Saccharomyces cerevisiae STE7 Serine/threonine-protein kinase STE7

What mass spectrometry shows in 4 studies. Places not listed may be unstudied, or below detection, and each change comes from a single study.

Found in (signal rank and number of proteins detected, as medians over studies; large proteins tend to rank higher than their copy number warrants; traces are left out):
- cultured cells | no. 2200 of 3600 (2 studies, 1900 to 2400)

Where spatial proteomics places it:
- cytosol | yeast cells

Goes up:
- oleate vs glucose as carbon source, in whole cells of Saccharomyces cerevisiae strain BY4741: 2.1-fold (n=4)